MAU2 chromatid cohesion factor homolog (Mau2), Rattus norvegicus [D3Z8G8]

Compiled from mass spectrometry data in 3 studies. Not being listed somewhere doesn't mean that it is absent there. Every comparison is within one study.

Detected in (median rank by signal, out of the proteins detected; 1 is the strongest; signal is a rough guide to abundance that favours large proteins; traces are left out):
oligodendrocyte precursor cells; no. 2100 of 3400 (1 study)
thymus; no. 2600 of 3800 (1 study)
INS-1E cells; no. 4700 of 10000 (1 study)

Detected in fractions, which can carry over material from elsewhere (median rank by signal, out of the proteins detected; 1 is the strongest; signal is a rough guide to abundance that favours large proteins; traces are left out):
INS-1E cells, nucleus; no. 1300 of 9300 (1 study)

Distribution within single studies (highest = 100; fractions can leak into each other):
fractions of INS-1E cells: nucleus 100, membranes 16, whole 11, cytoplasm 2

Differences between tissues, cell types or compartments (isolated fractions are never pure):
Rattus norvegicus INS-1E cells | cytoplasm vs total lysate | 6.8-fold lower (n=3)
Rattus norvegicus INS-1E cells | nucleus vs total lysate | 8.8-fold higher (n=3)